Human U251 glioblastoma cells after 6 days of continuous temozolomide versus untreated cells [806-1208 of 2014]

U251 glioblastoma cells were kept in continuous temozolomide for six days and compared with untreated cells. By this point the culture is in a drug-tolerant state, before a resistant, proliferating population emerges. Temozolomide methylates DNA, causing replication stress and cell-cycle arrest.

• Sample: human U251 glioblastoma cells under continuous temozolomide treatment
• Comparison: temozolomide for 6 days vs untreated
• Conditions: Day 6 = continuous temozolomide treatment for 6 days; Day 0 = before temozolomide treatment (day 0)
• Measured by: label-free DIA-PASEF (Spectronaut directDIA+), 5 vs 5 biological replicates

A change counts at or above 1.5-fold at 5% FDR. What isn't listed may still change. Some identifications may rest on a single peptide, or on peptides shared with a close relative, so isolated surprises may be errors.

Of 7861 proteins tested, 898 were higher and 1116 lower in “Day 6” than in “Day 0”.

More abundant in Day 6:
KIAA1958: 1.9x, 5/5 agree; SLC67A1: 1.9x, 5/5 agree; PPTC7: 1.9x, 5/5 agree; MRPS24: 1.9x, 5/5 agree; DBF4B: 1.9x, 4/4 agree; PDE1C: 1.9x, 5/5 agree; ZNF365: 1.9x, 4/4 agree; PPP1R18: 1.9x, 5/5 agree.
EIF5A2: 1.9x, 5/5 agree; ABHD6: 1.9x, 5/5 agree; RADIL: 1.9x, 5/5 agree; FANCG: 1.9x, 5/5 agree; DHRS7B: 1.9x, 5/5 agree; SSH1: 1.9x, 5/5 agree; UBE2Q1: 1.9x, 5/5 agree; ASF1B: 1.9x, 5/5 agree.
CENPQ: 1.9x, 5/5 agree; FKBP5: 1.9x, 5/5 agree; LMBRD2: 1.9x, 5/5 agree; FECH: 1.9x, 5/5 agree; RAP1GAP2: 1.8x, 5/5 agree; CALU: 1.8x, 5/5 agree; ACTA2: 1.8x, 5/5 agree; PEF1: 1.8x, 4/5 agree.
STOML2: 1.8x, 5/5 agree; IP6K1: 1.8x, 5/5 agree; CALCOCO2: 1.8x, 5/5 agree; SERGEF: 1.8x, 5/5 agree; NPC2: 1.8x, 5/5 agree; TMUB2: 1.8x, 5/5 agree; NDUFB8: 1.8x, 5/5 agree; RETREG3: 1.8x, 5/5 agree.
CALCOCO1: 1.8x, 5/5 agree; LMTK2: 1.8x, 5/5 agree; BRIP1: 1.8x, 5/5 agree; SLC20A2: 1.8x, 5/5 agree; CPEB4: 1.8x, 5/5 agree; KGD4: 1.8x, 5/5 agree; HMMR: 1.8x, 5/5 agree; NDUFS8: 1.8x, 5/5 agree.
MBD1: 1.8x, 5/5 agree; TMEM205: 1.8x, 5/5 agree; ERAP2: 1.8x, 5/5 agree; UBTD2: 1.8x, 5/5 agree; CTSB: 1.8x, 5/5 agree; APOA5: 1.8x, 4/4 agree; RHBDD1: 1.8x, 5/5 agree; TPBG: 1.8x, 5/5 agree.
PNP: 1.8x, 5/5 agree; CTSS: 1.8x, 5/5 agree; PITX1/PITX2: 1.8x, 5/5 agree; ACBD7: 1.8x, 5/5 agree; TUBB4A: 1.8x, 5/5 agree; PKMYT1: 1.8x, 5/5 agree; CPLANE2: 1.8x, 5/5 agree; TPRKB: 1.8x, 5/5 agree.
RBM42: 1.8x, 5/5 agree; LRP8: 1.8x, 5/5 agree; RNASEL: 1.8x, 5/5 agree; APTX: 1.8x, 5/5 agree; RBM47: 1.8x, 5/5 agree; SCAMP4: 1.8x, 5/5 agree; ATAD3B: 1.8x, 5/5 agree; CD109: 1.8x, 5/5 agree.
DDX28: 1.8x, 5/5 agree; ARF4: 1.8x, 5/5 agree; CHRM3: 1.8x, 5/5 agree; SIPA1L1: 1.8x, 4/4 agree; KIFC1: 1.8x, 5/5 agree; SPCS1: 1.8x, 5/5 agree; TMEM201: 1.8x, 5/5 agree; TVP23C/TVP23B: 1.8x, 5/5 agree.
YARS2: 1.8x, 5/5 agree; LRRC8A: 1.8x, 5/5 agree; RMC1: 1.8x, 5/5 agree; ALKBH1: 1.8x, 5/5 agree; CNST: 1.8x, 5/5 agree; AP3M2: 1.8x, 5/5 agree; JADE1: 1.8x, 4/4 agree; DBF4: 1.8x, 5/5 agree.
PEX14: 1.8x, 5/5 agree; KIF18B: 1.8x, 5/5 agree; MRPS12: 1.8x, 5/5 agree; VPS35L: 1.8x, 5/5 agree; MEAK7: 1.8x, 5/5 agree; ARHGEF37: 1.8x, 5/5 agree; NFKBIB: 1.8x, 5/5 agree; UHRF1: 1.8x, 5/5 agree.
TFE3: 1.8x, 5/5 agree; HLA-F: 1.8x, 5/5 agree; L3MBTL1: 1.8x, 5/5 agree; AFF4: 1.8x, 5/5 agree; NLRC3: 1.8x, 5/5 agree; PGRMC1: 1.8x, 5/5 agree; C9orf40: 1.8x, 4/5 agree; MTFMT: 1.8x, 5/5 agree.
BDH2: 1.8x, 5/5 agree; MANBA: 1.8x, 5/5 agree; DNLZ: 1.8x, 5/5 agree; FLNC: 1.7x, 5/5 agree; BCAT2: 1.7x, 5/5 agree; MMP14: 1.7x, 5/5 agree; ATP6V0A1: 1.7x, 5/5 agree; PAFAH1B3: 1.7x, 5/5 agree.
MAN2B2: 1.7x, 5/5 agree; AKAP8L: 1.7x, 5/5 agree; ZPR1: 1.7x, 5/5 agree; IFI35: 1.7x, 5/5 agree; DBT: 1.7x, 5/5 agree; GZF1: 1.7x, 5/5 agree; PTGR3: 1.7x, 5/5 agree; NAA38: 1.7x, 5/5 agree.
MFGE8: 1.7x, 5/5 agree; DECR2: 1.7x, 5/5 agree; CCNK: 1.7x, 5/5 agree; SKA2: 1.7x, 5/5 agree; TIMM8A: 1.7x, 5/5 agree; DEGS1: 1.7x, 5/5 agree; MARK4: 1.7x, 5/5 agree; ABHD12: 1.7x, 5/5 agree.
PSMB8: 1.7x, 5/5 agree; CCDC14: 1.7x, 5/5 agree; ATXN1: 1.7x, 5/5 agree; PEX3: 1.7x, 5/5 agree; SNRPC: 1.7x, 5/5 agree; KIF11: 1.7x, 5/5 agree; HMGXB4: 1.7x, 5/5 agree; ANXA4: 1.7x, 5/5 agree.
ALDH1L2: 1.7x, 5/5 agree; LPP: 1.7x, 5/5 agree; LETMD1: 1.7x, 5/5 agree; ERICH1: 1.7x, 5/5 agree; MEX3A: 1.7x, 5/5 agree; WWOX: 1.7x, 5/5 agree; SRGAP1: 1.7x, 5/5 agree; BICC1: 1.7x, 5/5 agree.
KMO: 1.7x, 5/5 agree; NFKB2: 1.7x, 5/5 agree; HOMER3: 1.7x, 5/5 agree; DNAJB11: 1.7x, 5/5 agree; MSI1: 1.7x, 5/5 agree; NDUFAB1: 1.7x, 5/5 agree; TMEM230: 1.7x, 5/5 agree; SMOX: 1.7x, 5/5 agree.
NUCB2: 1.7x, 5/5 agree; MRPL46: 1.7x, 5/5 agree; FBXL19: 1.7x, 5/5 agree; ZNF131: 1.7x, 5/5 agree; SFXN5: 1.7x, 5/5 agree; IMPACT: 1.7x, 5/5 agree; SHANK3: 1.7x, 5/5 agree; TSPYL2: 1.7x, 5/5 agree.
TMCO4: 1.7x, 5/5 agree; CARD6: 1.7x, 5/5 agree; FGD1: 1.7x, 5/5 agree; GSTK1: 1.7x, 5/5 agree; AMMECR1L: 1.7x, 5/5 agree; HS2ST1: 1.7x, 5/5 agree; SUPT5H: 1.7x, 5/5 agree; HMGN5: 1.7x, 5/5 agree.
ABR: 1.7x, 5/5 agree; PIGBOS1: 1.7x, 5/5 agree; RGS10: 1.7x, 5/5 agree; STON2: 1.7x, 5/5 agree; SLC2A3: 1.7x, 5/5 agree; MRPS17: 1.7x, 5/5 agree; MAPKAPK3: 1.7x, 5/5 agree; TOR1A: 1.7x, 5/5 agree.
INCENP: 1.7x, 5/5 agree; POLA2: 1.7x, 5/5 agree; NUDT19: 1.7x, 5/5 agree; TGFB1I1: 1.7x, 4/4 agree; PEX16: 1.7x, 5/5 agree; SNX30: 1.7x, 5/5 agree; UXT: 1.7x, 5/5 agree; ACAD8: 1.7x, 5/5 agree.
CANX: 1.7x, 5/5 agree; SIAE: 1.7x, 5/5 agree; DHTKD1: 1.7x, 5/5 agree; SLC4A2: 1.7x, 5/5 agree; TTC14: 1.7x, 3/3 agree; GGH: 1.7x, 5/5 agree; CDK5: 1.7x, 5/5 agree; SDHB: 1.7x, 5/5 agree.
MBLAC1: 1.7x, 5/5 agree; RPS6KB1: 1.7x, 5/5 agree; SEL1L: 1.7x, 5/5 agree; FKRP: 1.7x, 4/5 agree; UPF3B: 1.7x, 5/5 agree; TNPO2: 1.7x, 4/5 agree; COQ8A: 1.7x, 5/5 agree; AP5Z1: 1.7x, 5/5 agree.
KIF18A: 1.7x, 5/5 agree; RBPMS2: 1.7x, 5/5 agree; CAMK1: 1.7x, 5/5 agree; FAM169A: 1.7x, 5/5 agree; PIP4K2C: 1.7x, 5/5 agree; SYNJ2BP: 1.7x, 5/5 agree; GRPEL1: 1.7x, 5/5 agree; UAP1: 1.7x, 5/5 agree.
ACOT8: 1.7x, 5/5 agree.

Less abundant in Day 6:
JMJD6: 2.1x, 5/5 agree; PXMP4: 2.1x, 5/5 agree; C16orf87: 2.1x, 2/2 agree; H1-10: 2.1x, 5/5 agree; COL4A1: 2.1x, 5/5 agree; WDR43: 2.1x, 5/5 agree; CCS: 2.1x, 5/5 agree; RPL34: 2.1x, 5/5 agree; DHRS13: 2.1x, 5/5 agree; FBXW11: 2.1x, 5/5 agree; AMDHD2: 2.1x, 2/2 agree; CRIPT: 2.1x, 5/5 agree; GNG10: 2.1x, 5/5 agree.
HCCS: 2.1x, 5/5 agree; PGM5: 2.1x, 5/5 agree; SAPCD2: 2.1x, 5/5 agree; FBXO21: 2.1x, 2/2 agree; ATP5F1E/ATP5F1EP2: 2.1x, 5/5 agree; SENP6: 2.1x, 4/4 agree; NOS1AP: 2.1x, 5/5 agree; CHST7: 2.1x, 4/4 agree; HPRT1: 2.1x, 5/5 agree; ZWILCH: 2.1x, 5/5 agree; TTC4: 2.1x, 5/5 agree; DNASE2: 2.1x, 5/5 agree; FAM168B: 2.1x, 4/4 agree.
EHF: 2.1x, 5/5 agree; KYAT3: 2.1x, 5/5 agree; KBTBD2: 2.1x, 5/5 agree; LRRC58: 2.1x, 5/5 agree; BCAP29: 2.1x, 5/5 agree; MRPL12: 2.1x, 5/5 agree; HERPUD2: 2.1x, 2/2 agree; PIPOX: 2.1x, 5/5 agree; FASN: 2.1x, 5/5 agree; PRPS1: 2.1x, 5/5 agree; H1-4: 2.1x, 5/5 agree; TSC22D3: 2.1x, 3/3 agree; ANTXR1: 2.1x, 5/5 agree.
SLFN12: 2.1x, 4/4 agree; TIMM9: 2.1x, 5/5 agree; WDR77: 2.1x, 5/5 agree; PLXND1: 2.1x, 5/5 agree; ITGB4: 2.1x, 5/5 agree; ING1: 2.1x, 5/5 agree; GMFB: 2.1x, 5/5 agree; PTP4A2: 2.1x, 5/5 agree; YIF1A: 2.1x, 5/5 agree; TMEM106B: 2.1x, 5/5 agree; CDC42EP3: 2.1x, 4/5 agree; CDON: 2.1x, 3/3 agree; OBSL1: 2.1x, 5/5 agree.
SOX5: 2x, 5/5 agree; SPAM1: 2x, 3/3 agree; SNRPE: 2x, 5/5 agree; LEPROTL1: 2x, 4/5 agree; KLHL13: 2x, 5/5 agree; FCHSD2: 2x, 3/3 agree; AMMECR1: 2x, 5/5 agree; COX18: 2x, 5/5 agree; KLHL12: 2x, 4/4 agree; SALL1: 2x, 5/5 agree; HSPG2: 2x, 5/5 agree; TLE5: 2x, 5/5 agree; PAM: 2x, 5/5 agree.
RNF145: 2x, 4/4 agree; KCTD3: 2x, 3/3 agree; FAM136A: 2x, 5/5 agree; ZFAND6: 2x, 5/5 agree; MMS22L: 2x, 5/5 agree; DCXR: 2x, 5/5 agree; TINAGL1: 2x, 5/5 agree; PPP2R5A: 2x, 4/4 agree; PRPF38A: 2x, 5/5 agree; CD320: 2x, 5/5 agree; POLR2I: 2x, 5/5 agree; GATD1: 2x, 5/5 agree; BUD23: 2x, 5/5 agree.
METTL26: 2x, 5/5 agree; SMU1: 2x, 5/5 agree; DTX2: 2x, 5/5 agree; GALNT7: 2x, 5/5 agree; NDUFV2: 2x, 5/5 agree; DAZAP1: 2x, 5/5 agree; DMAC2: 2x, 5/5 agree; SEPTIN10: 2x, 5/5 agree; HIRIP3: 2x, 5/5 agree; ADAM15: 2x, 5/5 agree; MBTPS1: 2x, 5/5 agree; GNB4: 2x, 5/5 agree; SOX21: 2x, 5/5 agree.
TLE1: 2x, 5/5 agree; AGPAT2: 2x, 5/5 agree; CTU2: 2x, 5/5 agree; PDK1: 2x, 5/5 agree; ZNF865: 2x, 4/4 agree; C17orf75: 2x, 5/5 agree; METTL5: 2x, 5/5 agree; TMEM104: 2x, 5/5 agree; DPH5: 2x, 5/5 agree; TTC38: 2x, 5/5 agree; ADPGK: 2x, 5/5 agree; CADM1: 2x, 5/5 agree; PANK3: 2x, 5/5 agree.
CAMKMT: 2x, 5/5 agree; MFSD6: 2x, 5/5 agree; SMS: 2x, 5/5 agree; MAK16: 2x, 5/5 agree; HK2: 2x, 5/5 agree; PDZRN3: 2x, 5/5 agree; NET1/ARHGEF3: 2x, 5/5 agree; CHORDC1: 1.9x, 5/5 agree; ABCB6: 1.9x, 5/5 agree; ITGAV: 1.9x, 5/5 agree; NSMAF: 1.9x, 5/5 agree; CHURC1: 1.9x, 5/5 agree; PSMD1: 1.9x, 5/5 agree.
SLC7A11: 1.9x, 5/5 agree; SP140L: 1.9x, 5/5 agree; DERL1: 1.9x, 5/5 agree; CNOT7: 1.9x, 5/5 agree; SPG21: 1.9x, 5/5 agree; SLC25A20: 1.9x, 5/5 agree; BCL9: 1.9x, 5/5 agree; MRPL23: 1.9x, 5/5 agree; DNMT1: 1.9x, 5/5 agree; RSBN1: 1.9x, 5/5 agree; STUB1: 1.9x, 5/5 agree; ZNF639: 1.9x, 3/3 agree; SPARC: 1.9x, 5/5 agree.
CNPY3: 1.9x, 5/5 agree; MANSC1: 1.9x, 5/5 agree; ASB1: 1.9x, 5/5 agree; UBE2O: 1.9x, 5/5 agree; STEEP1: 1.9x, 5/5 agree; MFSD2A: 1.9x, 3/3 agree; DHCR7: 1.9x, 5/5 agree; DHCR24: 1.9x, 5/5 agree; RFX3: 1.9x, 5/5 agree; UBR2: 1.9x, 5/5 agree; POLR2F: 1.9x, 5/5 agree; PNKP: 1.9x, 5/5 agree; SMAD2: 1.9x, 5/5 agree.
NFKB1: 1.9x, 5/5 agree; RECK: 1.9x, 5/5 agree; TCF3: 1.9x, 5/5 agree; CSRP1: 1.9x, 4/5 agree; PTPRK: 1.9x, 5/5 agree; CASTOR2: 1.9x, 5/5 agree; KLHL26: 1.9x, 5/5 agree; CDC23: 1.9x, 5/5 agree; CMTM4: 1.9x, 5/5 agree; TRIM16: 1.9x, 5/5 agree; TMEM11: 1.9x, 5/5 agree; ACTR8: 1.9x, 5/5 agree; ZCCHC3: 1.9x, 5/5 agree.
COG8: 1.9x, 5/5 agree; NAT1: 1.9x, 5/5 agree; KDM4C: 1.9x, 5/5 agree; TYK2: 1.9x, 5/5 agree; RSBN1L: 1.9x, 5/5 agree; VPS53: 1.9x, 5/5 agree; BLOC1S1: 1.9x, 5/5 agree; RACK1: 1.9x, 5/5 agree; SEC61A2: 1.9x, 5/5 agree; NDRG1: 1.9x, 5/5 agree; SORL1: 1.9x, 5/5 agree; MIEF1: 1.9x, 5/5 agree; CPSF4: 1.9x, 4/5 agree.
CD81: 1.9x, 5/5 agree; USP1: 1.9x, 5/5 agree; LRRC8D: 1.9x, 5/5 agree; DIP2B: 1.9x, 5/5 agree; SERPINF1: 1.9x, 5/5 agree; RHBDD2: 1.9x, 4/4 agree; SCARB1: 1.9x, 5/5 agree; TRAPPC6B: 1.9x, 5/5 agree; DEPTOR: 1.9x, 4/4 agree; POP1: 1.9x, 5/5 agree; PCTP: 1.9x, 5/5 agree; RFT1: 1.9x, 5/5 agree; ADCY3: 1.9x, 5/5 agree.
GRK2: 1.9x, 5/5 agree; H2AC11/H2AC7/H2AC20/…: 1.9x, 5/5 agree; TBP: 1.9x, 5/5 agree; PREP: 1.9x, 5/5 agree; SREBF1: 1.9x, 2/2 agree; LRRC8C: 1.8x, 3/3 agree; TRAF2: 1.8x, 5/5 agree; MAML2: 1.8x, 5/5 agree; PEX26: 1.8x, 5/5 agree; SERINC3: 1.8x, 5/5 agree; TRAPPC4: 1.8x, 5/5 agree; MRPL35: 1.8x, 4/5 agree; ADGRL2: 1.8x, 5/5 agree.
RBM24/RBM38: 1.8x, 5/5 agree; DR1: 1.8x, 5/5 agree; MCC: 1.8x, 5/5 agree; ENO3: 1.8x, 5/5 agree; CENATAC: 1.8x, 5/5 agree; PHF6: 1.8x, 5/5 agree; RPS29: 1.8x, 5/5 agree.